Cricetulus griseus Nop56 (Nucleolar protein 56) [G3H451]

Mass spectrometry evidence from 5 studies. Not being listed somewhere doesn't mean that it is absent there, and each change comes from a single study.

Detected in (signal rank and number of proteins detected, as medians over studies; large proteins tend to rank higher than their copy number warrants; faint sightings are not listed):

• CHO-K1GS cells [#93 of 4700 (1 study)]
• CHO-K1 cells [#300 of 3700 (4 studies, 190 to 410)]
• CHO cells [#550 of 1100 (1 study)]

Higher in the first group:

• concentrated feed (hyperosmolality) vs control medium addition, day 6, in CHO DP-12 cells in fed-batch suspension culture, day 6: 3.6-fold (n=4)
• concentrated feed (hyperosmolality) vs control medium addition, day 8, in CHO DP-12 cells in fed-batch suspension culture, day 8: 1.7-fold (n=4)